Mus musculus Gfpt2 (Glutamine--fructose-6-phosphate aminotransferase [isomerizing] 2) [Q9Z2Z9]

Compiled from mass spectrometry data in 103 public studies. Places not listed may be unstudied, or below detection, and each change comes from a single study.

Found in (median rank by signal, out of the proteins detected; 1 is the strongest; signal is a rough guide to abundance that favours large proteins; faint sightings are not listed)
- pericytes: rank 420 of 5000 (1 study)
- synovial fluid: rank 340 of 2000 (1 study)
- gastruloids: rank 810 of 5000 (1 study)
- pancreas: rank 1000 of 7000 (3 studies, 930 to 4100)
- colon (Mus musculus with Citrobacter rodentium): rank 900 of 4700 (1 study)
- nucleus pulposus: rank 980 of 4300 (1 study)
- skin fibroblasts: rank 1100 of 5400 (1 study)
- spinal cord neural stem cells: rank 1100 of 5400 (1 study)
- pulmonary artery smooth muscle cells: rank 810 of 2200 (1 study)
- embryonic stem cells: rank 1400 of 5000 (24 studies, middle half 970 to 2100)
- cardiac endothelial cells: rank 970 of 2100 (1 study)
- Hepa 1-6 cells: rank 1900 of 7800 (1 study)
- spinal cord stem cell cultures: rank 2000 of 7700 (1 study)
- thymus: rank 2100 of 7900 (2 studies)
- subcutaneous adipose tissue: rank 2000 of 6200 (2 studies, 1400 to 2600)
- NIH-3T3 cells: rank 2000 of 5700 (3 studies, 1100 to 4300)
- pluripotent stem cells: rank 2300 of 7000 (1 study)
- tendon: rank 1700 of 3600 (1 study)
- testis: rank 2800 of 8600 (3 studies, 1600 to 5800)
- visceral adipose tissue: rank 2400 of 6300 (2 studies, 1600 to 3200)
- granulosa cells: rank 1700 of 3200 (1 study)
- diaphragm: rank 2400 of 6100 (1 study)
- subcutaneous white adipose tissue: rank 2500 of 6100 (3 studies, 1400 to 3200)
- cortical astrocytes: rank 2900 of 6500 (1 study)
- embryo: rank 2700 of 5700 (1 study)
- Th17 cells: rank 2000 of 3100 (1 study)
- lung: rank 3200 of 7700 (2 studies, 3100 to 3300)
- sublingual gland: rank 2300 of 3900 (1 study)
- thoracic aorta: rank 3300 of 7900 (1 study)
- spleen: rank 3100 of 6600 (2 studies, 2700 to 3400)
- CGR8 cells: rank 3000 of 6000 (1 study)
- embryonic fibroblasts: rank 3100 of 6400 (8 studies, middle half 1800 to 3600)
- calvarial osteoblasts: rank 2700 of 4800 (1 study)
- sciatic nerve: rank 3300 of 7000 (3 studies, 2400 to 4500)
- muscle-tendon junction: rank 2400 of 3400 (1 study)
- head: rank 3100 of 5800 (1 study)
- Th2 cells: rank 3400 of 7100 (1 study)
- right atrium: rank 3100 of 5500 (1 study)
- left atrium: rank 3200 of 5500 (1 study)
- NSC-34 cells: rank 3400 of 6300 (1 study)
- spermatogonia: rank 3700 of 7300 (1 study)
- epididymal white adipose tissue: rank 3500 of 6700 (2 studies, 3000 to 4100)
- heart left ventricle: rank 3100 of 5000 (1 study)
- CD8+ T cells: rank 3800 of 7400 (2 studies, 3300 to 4200)
- neural stem cells: rank 2800 of 4000 (1 study)
- paw skin: rank 3800 of 6900 (2 studies, 3700 to 3900)
- hippocampal neurons: rank 4100 of 8000 (1 study)
- tenocytes: rank 3600 of 6200 (1 study)
- mammary xenograft tumor (Homo sapiens with Mus musculus): rank 4300 of 8300 (1 study)
- gonadal adipose tissue: rank 3900 of 6400 (1 study)
- fibroblasts: rank 4400 of 7900 (1 study)
- right ventricle: rank 3500 of 5100 (1 study)
- embryo head: rank 4300 of 7400 (1 study)
- adipose tissue: rank 4200 of 6500 (1 study)
- brown adipose tissue: rank 4700 of 7900 (1 study)
- somites: rank 5200 of 7500 (1 study)
- anterior presomitic mesoderm: rank 5200 of 7500 (1 study)

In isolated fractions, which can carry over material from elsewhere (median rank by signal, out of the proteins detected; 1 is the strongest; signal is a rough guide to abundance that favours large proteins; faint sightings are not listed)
- primary myoblasts, cytoplasm: rank 630 of 3800 (1 study)
- embryonic stem cells, cytosol: rank 610 of 3300 (1 study)
- stem cells, chromatin: rank 990 of 4600 (1 study)
- embryonic stem cells, nucleus: rank 990 of 4200 (1 study)
- embryonic stem cells, chromatin: rank 1900 of 7900 (1 study)

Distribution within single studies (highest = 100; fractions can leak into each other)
- subcutaneous white adipose tissue 100, gonadal adipose tissue 46, stomach 26, lung 19, down to large intestine 17

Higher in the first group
- DSS colitis day 10 vs healthy — decellularized extracellular matrix of colon from mice — 2.8× (n=5)
- CYLD-deficient vs wild-type, day 4 of reprogramming — mouse embryonic fibroblasts and early iPSC colonies during reprogramming with Yamanaka factors — 1.7× (n=3)
- Elp3 knockout vs control, both with 50 nM rapamycin — mouse EPP2 pancreatic cancer cells with doxycycline-induced Cas9 — 1.5× (n=5)
- CCl4 vs olive oil control — liver of male C57BL/6 mice — 2.3× (n=3)
- osmotic stress (sucrose 450 mosm/L, 24 h) vs control medium, both mock transfected — mouse embryonic fibroblast (MEF) cells — 2.4× (n=5)
- tirapazamine-resistant subline (kept in 5 µM tirapazamine) vs parental line — mouse MH22a hepatoma cells — 1.9× (n=3)
- cerulein-induced acute pancreatitis vs sham — pancreas of mice — 2.1× (n=6)
- Pkp2 conditional knockout vs control — right ventricle of mice — 1.4× (n=5)

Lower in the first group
- oxaliplatin (50 uM, 48 h) vs vehicle — cultured dorsal root ganglion explants of adult wild-type mice — 3× (n=4)
- oxaliplatin (25 uM, 48 h) vs vehicle — cultured dorsal root ganglion explants of adult wild-type mice — 2.3× (n=4)
- 48 h of epiblast-like cell induction vs untreated — mouse embryonic stem cells (E14TG2a) differentiated towards epiblast-like cells — 2× (n=4)
- 72 h of epiblast-like cell induction vs untreated — mouse embryonic stem cells (E14TG2a) differentiated towards epiblast-like cells — 2× (n=4)
- 2i + LIF medium vs serum + LIF medium — 46C mouse embryonic stem cells — 2.5× (n=2)
- Lsd1 knockout vs wild type — mouse CCE embryonic stem cells — 1.3× (n=4)
- epiblast-like cells (48 h differentiation) vs naive embryonic stem cells, both wild type — epiblast-like cells differentiated for 48 h from mouse J1 embryonic stem cells vs naive mouse J1 embryonic stem cells cultured in 2i/LIF — 2× (n=3)
- 48 h vs 0 h — mouse embryonic stem cell-derived gastruloids — 1.8× (n=3)
- 72 h vs 0 h — mouse embryonic stem cell-derived gastruloids — 2× (n=3)
- 96 h vs 0 h — mouse embryonic stem cell-derived gastruloids — 2.9× (n=3)
- 120 h vs 0 h — mouse embryonic stem cell-derived gastruloids — 1.7× (n=3)
- high-fat diet-induced obesity vs chow-fed control — inguinal white adipose tissue of adult male C57BL/6J mice — 1.8× (n=5)
- NPLC0393 vs no NPLC0393, both with CCl4 — liver of male C57BL/6 mice — 1.3× (n=3)
- retinoic acid (36 h) vs untreated — in vitro cultured undifferentiated spermatogonia from mouse testis — 1.4× (n=3)

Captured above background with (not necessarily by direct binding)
- C15-TurboID proximity labeling vs 802-TurboID control — streptavidin pull-downs from mouse cells expressing ectromelia virus C15 protein constructs — 7.4× (n=5)

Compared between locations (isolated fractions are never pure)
- BFP-positive vs reporter-negative cells — FACS-sorted cells from mouse embryonic stem cell-derived gastruloids — 1.6× higher (n=3)
- RFP-positive vs reporter-negative cells — FACS-sorted cells from mouse embryonic stem cell-derived gastruloids — 8.4× higher (n=3)
- left atrium vs left ventricle — heart tissue of mice — 3.1× higher (n=3)
- tendon vs central muscle — soleus muscle of mice, dissected into parts — 3.9× higher (n=4)

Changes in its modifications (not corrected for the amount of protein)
- S244 phosphorylation (Q9Z2Z9): human ULK1 re-expression vs vector control, both starved in HBSS — ULK1/ULK2 double knockout mouse embryonic fibroblasts — 2.3× higher (n=5)
- S244 phosphorylation (UID32276): 0.1 Gy X-rays vs unirradiated, 0.5 h after irradiation — mouse IB10 embryonic stem cells — 1.5× lower (n=6)
- S244 phosphorylation (Q9Z2Z9): enalapril and metoprolol vs saline, in sham-operated mice — left ventricle tissue of adult mice — 3.3× higher (n=6)